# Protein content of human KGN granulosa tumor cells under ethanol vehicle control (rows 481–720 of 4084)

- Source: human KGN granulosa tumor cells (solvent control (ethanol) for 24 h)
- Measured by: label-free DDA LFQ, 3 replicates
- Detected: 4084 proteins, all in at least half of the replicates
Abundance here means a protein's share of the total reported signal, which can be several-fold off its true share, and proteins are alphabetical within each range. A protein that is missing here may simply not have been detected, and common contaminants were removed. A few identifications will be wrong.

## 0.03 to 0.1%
- ANXA4, Annexin A4 [P09525]
- AP2A1, AP-2 complex subunit alpha-1 [O95782]
- APMAP, Adipocyte plasma membrane-associated protein [Q9HDC9]
- ARCN1, Coatomer subunit delta [P48444]
- ARF5, ADP-ribosylation factor 5 [P84085]
- ARPC5, Actin-related protein 2/3 complex subunit 5 [O15511]
- CAPZA2, F-actin-capping protein subunit alpha-2 [P47755]
- CCDC158, Coiled-coil domain-containing protein 158 [Q5M9N0]
- CTSA, Lysosomal protective protein [P10619]
- DCTN2, Dynactin subunit 2 [Q13561]
- DDAH1, N(G),N(G)-dimethylarginine dimethylaminohydrolase 1 [O94760]
- DDX17, Probable ATP-dependent RNA helicase DDX17 [Q92841]
- DLD, Dihydrolipoyl dehydrogenase, mitochondrial [P09622]
- ECHS1, Enoyl-CoA hydratase, mitochondrial [P30084]
- EEA1, Early endosome antigen 1 [Q15075]
- EFTUD2, 116 kDa U5 small nuclear ribonucleoprotein component [Q15029]
- EML4, Echinoderm microtubule-associated protein-like 4 [Q9HC35]
- ERAP2, Endoplasmic reticulum aminopeptidase 2 [Q6P179]
- ERP29, Endoplasmic reticulum resident protein 29 [P30040]
- G3BP1, Ras GTPase-activating protein-binding protein 1 [Q13283]
- GNB2, Guanine nucleotide-binding protein G(I)/G(S)/G(T) subunit beta-2 [P62879]
- GNS, N-acetylglucosamine-6-sulfatase [P15586]
- HSD17B4, Peroxisomal multifunctional enzyme type 2 [P51659]
- HUWE1, E3 ubiquitin-protein ligase HUWE1 [Q7Z6Z7]
- IFI16, Gamma-interferon-inducible protein 16 [Q16666]
- ILK, Scaffold protein ILK [Q13418]
- KARS1, Lysine--tRNA ligase [Q15046]
- KHSRP, Far upstream element-binding protein 2 [Q92945]
- LGALS3BP, Galectin-3-binding protein [Q08380]
- MTPN, Myotrophin [P58546]
- MYO1B, Unconventional myosin-Ib [O43795]
- NAP1L4, Nucleosome assembly protein 1-like 4 [Q99733]
- P3H1, Prolyl 3-hydroxylase 1 [Q32P28]
- P4HA2, Prolyl 4-hydroxylase subunit alpha-2 [O15460]
- PAFAH1B2, Platelet-activating factor acetylhydrolase IB subunit alpha2 [P68402]
- PARVA, Alpha-parvin [Q9NVD7]
- PCNA, Proliferating cell nuclear antigen [P12004]
- PITRM1, Presequence protease, mitochondrial [Q5JRX3]
- PON2, Serum paraoxonase/arylesterase 2 [Q15165]
- PPP2CB, Serine/threonine-protein phosphatase 2A catalytic subunit beta isoform [P62714]
- PSMA1, Proteasome subunit alpha type-1 [P25786]
- PSMA4, Proteasome subunit alpha type-4 [P25789]
- PSMB1, Proteasome subunit beta type-1 [P20618]
- PSMC2, 26S proteasome regulatory subunit 7 [P35998]
- PSMC6, 26S proteasome regulatory subunit 10B [P62333]
- PSMD13, 26S proteasome non-ATPase regulatory subunit 13 [Q9UNM6]
- PSMD3, 26S proteasome non-ATPase regulatory subunit 3 [O43242]
- PTMA, Prothymosin alpha [P06454]
- QARS1, Glutamine--tRNA ligase [P47897]
- RAB7A, Ras-related protein Rab-7a [P51149]
- RBMX, RNA-binding motif protein, X chromosome [P38159]
- RHOC, Rho-related GTP-binding protein RhoC [P08134]
- RNPEP, Aminopeptidase B [Q9H4A4]
- RPL13A, Large ribosomal subunit protein uL13 [P40429]
- RPL14, Large ribosomal subunit protein eL14 [P50914]
- RPL18A, Large ribosomal subunit protein eL20 [Q02543]
- RPL21, Large ribosomal subunit protein eL21 [P46778]
- RPL22, Large ribosomal subunit protein eL22 [P35268]
- RPL24, Large ribosomal subunit protein eL24 [P83731]
- RPL28, Large ribosomal subunit protein eL28 [P46779]
- RPL29, Large ribosomal subunit protein eL29 [P47914]
- RPL31, Large ribosomal subunit protein eL31 [P62899]
- RPL35A, Large ribosomal subunit protein eL33 [P18077]
- SF3B1, Splicing factor 3B subunit 1 [O75533]
- SF3B3, Splicing factor 3B subunit 3 [Q15393]
- SOD2, Superoxide dismutase [Mn], mitochondrial [P04179]
- STAT1, Signal transducer and activator of transcription 1-alpha/beta [P42224]
- SUPT16H, FACT complex subunit SPT16 [Q9Y5B9]
- TAF15, TATA-binding protein-associated factor 2N [Q92804]
- TNPO1, Transportin-1 [Q92973]
- TPT1, Translationally-controlled tumor protein [P13693]
- TWF2, Twinfilin-2 [Q6IBS0]
- UBE2N/UBE2NL, Ubiquitin-conjugating enzyme E2 N [P61088]
- UBR4, E3 ubiquitin-protein ligase UBR4 [Q5T4S7]
- UGP2, UTP--glucose-1-phosphate uridylyltransferase [Q16851]
- USO1, General vesicular transport factor p115 [O60763]
- VDAC2, Non-selective voltage-gated ion channel VDAC2 [P45880]
- WARS1, Tryptophan--tRNA ligase, cytoplasmic [P23381]

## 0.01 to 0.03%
- ACAA2, 3-ketoacyl-CoA thiolase, mitochondrial [P42765]
- ACAT1, Acetyl-CoA acetyltransferase, mitochondrial [P24752]
- ACAT2, Acetyl-CoA acetyltransferase, cytosolic [Q9BWD1]
- ACO1, Cytoplasmic aconitate hydratase [P21399]
- ACO2, Aconitate hydratase, mitochondrial [Q99798]
- ACOT7, Cytosolic acyl coenzyme A thioester hydrolase [O00154]
- ACSL4, Long-chain-fatty-acid--CoA ligase 4 [O60488]
- ACTR1A, Alpha-centractin [P61163]
- AHSA1, Activator of 90 kDa heat shock protein ATPase homolog 1 [O95433]
- AKR1A1, Aldo-keto reductase family 1 member A1 [P14550]
- AKR1C3, Aldo-keto reductase family 1 member C3 [P42330]
- ALYREF, THO complex subunit 4 [Q86V81]
- ANXA7, Annexin A7 [P20073]
- AP3D1, AP-3 complex subunit delta-1 [O14617]
- ARHGDIB, Rho GDP-dissociation inhibitor 2 [P52566]
- ARPC3, Actin-related protein 2/3 complex subunit 3 [O15145]
- ASPH, Aspartyl/asparaginyl beta-hydroxylase [Q12797]
- ATP2B4, Plasma membrane calcium-transporting ATPase 4 [P23634]
- ATP5PB, ATP synthase peripheral stalk subunit b, mitochondrial [P24539]
- ATP5PD, ATP synthase peripheral stalk subunit d, mitochondrial [O75947]
- ATP5PO, ATP synthase peripheral stalk subunit OSCP, mitochondrial [P48047]
- BCAP31, B-cell receptor-associated protein 31 [P51572]
- BUB3, Mitotic checkpoint protein BUB3 [O43684]
- C1QBP, Complement component 1 Q subcomponent-binding protein, mitochondrial [Q07021]
- CAD, Multifunctional protein CAD [P27708]
- CAP2, Adenylyl cyclase-associated protein 2 [P40123]
- CAST, Calpastatin [A0A0C4DGB5]
- CCAR2, Cell cycle and apoptosis regulator protein 2 [Q8N163]
- CD63, CD63 antigen [P08962]
- CD99, CD99 antigen [P14209]
- CLTA, Clathrin light chain A [P09496]
- COL12A1, Collagen alpha-1(XII) chain [Q99715]
- COL1A2, Collagen alpha-2(I) chain [P08123]
- COL3A1, Collagen alpha-1(III) chain [P02461]
- COL6A1, Collagen alpha-1(VI) chain [P12109]
- COMT, Catechol O-methyltransferase [P21964]
- COPE, Coatomer subunit epsilon [O14579]
- COX4I1, Cytochrome c oxidase subunit 4 isoform 1, mitochondrial [P13073]
- COX5B, Cytochrome c oxidase subunit 5B, mitochondrial [P10606]
- CSDE1, Cold shock domain-containing protein E1 [O75534]
- CYFIP1, Cytoplasmic FMR1-interacting protein 1 [Q7L576]
- DDX1, ATP-dependent RNA helicase DDX1 [Q92499]
- DECR1, 2,4-dienoyl-CoA reductase [(3E)-enoyl-CoA-producing], mitochondrial [Q16698]
- DLST, Dihydrolipoyllysine-residue succinyltransferase component of 2-oxoglutarate dehydrogenase complex, mitochondrial [P36957]
- DNAJA1, DnaJ homolog subfamily A member 1 [P31689]
- DST, Dystonin [Q03001]
- DYNLL1, Dynein light chain 1, cytoplasmic [P63167]
- ECI2, Enoyl-CoA delta isomerase 2 [O75521]
- EIF2S1, Eukaryotic translation initiation factor 2 subunit 1 [P05198]
- EIF2S2, Eukaryotic translation initiation factor 2 subunit 2 [P20042]
- EIF3B, Eukaryotic translation initiation factor 3 subunit B [P55884]
- EIF3C/EIF3CL, Eukaryotic translation initiation factor 3 subunit C [Q99613]
- EIF5B, Eukaryotic translation initiation factor 5B [O60841]
- EIF6, Eukaryotic translation initiation factor 6 [P56537]
- ELAVL1, ELAV-like protein 1 [Q15717]
- EPHA2, Ephrin type-A receptor 2 [P29317]
- ERGIC1, Endoplasmic reticulum-Golgi intermediate compartment protein 1 [Q969X5]
- ERP44, Endoplasmic reticulum resident protein 44 [Q9BS26]
- ESYT2, Extended synaptotagmin-2 [A0FGR8]
- ETFA, Electron transfer flavoprotein subunit alpha, mitochondrial [P13804]
- FAM98B, Protein FAM98B [Q52LJ0]
- FARSB, Phenylalanine--tRNA ligase beta subunit [Q9NSD9]
- FBLIM1, Filamin-binding LIM protein 1 [Q8WUP2]
- FKBP9, Peptidyl-prolyl cis-trans isomerase FKBP9 [O95302]
- FLII, Protein flightless-1 homolog [Q13045]
- FUBP1, Far upstream element-binding protein 1 [Q96AE4]
- G3BP2, Ras GTPase-activating protein-binding protein 2 [Q9UN86]
- GALNT1, Polypeptide N-acetylgalactosaminyltransferase 1 [Q10472]
- GOLGB1, Golgin subfamily B member 1 [Q14789]
- GPD2, Glycerol-3-phosphate dehydrogenase, mitochondrial [P43304]
- GSDME, Gasdermin-E [O60443]
- GSTO1, Glutathione S-transferase omega-1 [P78417]
- H2AZ2/H2AZ1, Histone H2A.V [Q71UI9]
- HADHB, Trifunctional enzyme subunit beta, mitochondrial [P55084]
- HEXB, Beta-hexosaminidase subunit beta [P07686]
- HK2, Hexokinase-2 [P52789]
- HMGB2, High mobility group protein B2 [P26583]
- HNRNPDL, Heterogeneous nuclear ribonucleoprotein D-like [O14979]
- HNRNPH3, Heterogeneous nuclear ribonucleoprotein H3 [P31942]
- HNRNPUL1, Heterogeneous nuclear ribonucleoprotein U-like protein 1 [Q9BUJ2]
- HP1BP3, Heterochromatin protein 1-binding protein 3 [Q5SSJ5]
- HSPE1, 10 kDa heat shock protein, mitochondrial [P61604]
- IARS2, Isoleucine--tRNA ligase, mitochondrial [Q9NSE4]
- IFITM3, Interferon-induced transmembrane protein 3 [Q01628]
- IPO7, Importin-7 [O95373]
- ITGA1, Integrin alpha-1 [P56199]
- KLC1, Kinesin light chain 1 [Q07866]
- LAMP2, Lysosome-associated membrane glycoprotein 2 [P13473]
- LAP3, Cytosol aminopeptidase [P28838]
- LETM1, Mitochondrial proton/calcium exchanger protein [O95202]
- LMAN2, Vesicular integral-membrane protein VIP36 [Q12907]
- LONP1, Lon protease homolog, mitochondrial [P36776]
- LRPAP1, Alpha-2-macroglobulin receptor-associated protein [P30533]
- LUC7L2, Putative RNA-binding protein Luc7-like 2 [A0A0A6YYJ8]
- MARS1, Methionine--tRNA ligase, cytoplasmic [P56192]
- MIF, Macrophage migration inhibitory factor [P14174]
- MPRIP, Myosin phosphatase Rho-interacting protein [Q6WCQ1]
- MT-CO2, Cytochrome c oxidase subunit 2 [P00403]
- NACA, Nascent polypeptide-associated complex subunit alpha [Q13765]
- NARS1, Asparagine--tRNA ligase, cytoplasmic [O43776]
- NASP, Nuclear autoantigenic sperm protein [P49321]
- NDUFS1, NADH-ubiquinone oxidoreductase 75 kDa subunit, mitochondrial [P28331]
- NPC2, NPC intracellular cholesterol transporter 2 [P61916]
- NSF, Vesicle-fusing ATPase [P46459]
- NT5E, 5'-nucleotidase [P21589]
- NUCB2, Nucleobindin-2 [P80303]
- NUDC, Nuclear migration protein nudC [Q9Y266]
- OAT, Ornithine aminotransferase, mitochondrial [P04181]
- OTUB1, Ubiquitin thioesterase OTUB1 [Q96FW1]
- PAICS, Bifunctional phosphoribosylaminoimidazole carboxylase/phosphoribosylaminoimidazole succinocarboxamide synthetase [P22234]
- PCMT1, Protein-L-isoaspartate(D-aspartate) O-methyltransferase [P22061]
- PEPD, Xaa-Pro dipeptidase [P12955]
- PFKL, ATP-dependent 6-phosphofructokinase, liver type [P17858]
- PGM3, Phosphoacetylglucosamine mutase [O95394]
- PLOD3, Multifunctional procollagen lysine hydroxylase and glycosyltransferase LH3 [O60568]
- PPA2, Inorganic pyrophosphatase 2, mitochondrial [Q9H2U2]
- PPP1R12A, Protein phosphatase 1 regulatory subunit 12A [O14974]
- PREP, Prolyl endopeptidase [P48147]
- PRKAR1A, cAMP-dependent protein kinase type I-alpha regulatory subunit [P10644]
- PRPF19, Pre-mRNA-processing factor 19 [Q9UMS4]
- PSMA2, Proteasome subunit alpha type-2 [P25787]
- PSMA3, Proteasome subunit alpha type-3 [P25788]
- PSMC1, 26S proteasome regulatory subunit 4 [P62191]
- PSMC3, 26S proteasome regulatory subunit 6A [P17980]
- PSMC5, 26S proteasome regulatory subunit 8 [P62195]
- PSMD6, 26S proteasome non-ATPase regulatory subunit 6 [Q15008]
- RAB1B/RAB1C, Ras-related protein Rab-1B [Q9H0U4]
- RAB2A, Ras-related protein Rab-2A [P61019]
- RAB5C, Ras-related protein Rab-5C [P51148]
- RALY, RNA-binding protein Raly [Q5QPL9]
- RECQL, ATP-dependent DNA helicase Q1 [P46063]
- RFTN1, Raftlin [Q14699]
- RPL30, Large ribosomal subunit protein eL30 [P62888]
- RPL32, Large ribosomal subunit protein eL32 [P62910]
- RPL9, Large ribosomal subunit protein uL6 [P32969]
- RPS26/RPS26P11, Small ribosomal subunit protein eS26 [P62854]
- RPS27L, Ribosomal protein eS27-like [Q71UM5]
- RUVBL1, RuvB-like 1 [Q9Y265]
- S100A13, Protein S100-A13 [Q99584]
- S100A16, Protein S100-A16 [Q96FQ6]
- SCP2, Sterol carrier protein 2 [P22307]
- SDHA, Succinate dehydrogenase [ubiquinone] flavoprotein subunit, mitochondrial [P31040]
- SEC13, Protein SEC13 homolog [P55735]
- SEC22B, Vesicle-trafficking protein SEC22b [O75396]
- SH3BGRL3, SH3 domain-binding glutamic acid-rich-like protein 3 [Q9H299]
- SLC25A3, Phosphate carrier protein, mitochondrial [F8VVM2]
- SLC3A2, Amino acid transporter heavy chain SLC3A2 [P08195]
- SRSF3, Serine/arginine-rich splicing factor 3 [P84103]
- SSBP1, Single-stranded DNA-binding protein, mitochondrial [Q04837]
- SSRP1, FACT complex subunit SSRP1 [Q08945]
- ST13/ST13P5/ST13P4, Hsc70-interacting protein [P50502]
- TBCA, Tubulin-specific chaperone A [O75347]
- THRAP3, Thyroid hormone receptor-associated protein 3 [Q9Y2W1]
- TMPO, Lamina-associated polypeptide 2, isoforms beta/gamma [P42167]
- TPD52L2, Tumor protein D54 [O43399]
- TPP2, Tripeptidyl-peptidase 2 [P29144]
- TUBA1A/TUBA3D/TUBA3C, Tubulin alpha-1A chain [Q71U36]
- U2AF2, Splicing factor U2AF 65 kDa subunit [P26368]
- UQCRC2, Cytochrome b-c1 complex subunit 2, mitochondrial [P22695]
- USP14, Ubiquitin carboxyl-terminal hydrolase 14 [P54578]
- VARS1, Valine--tRNA ligase [P26640]
- YWHAH, 14-3-3 protein eta [Q04917]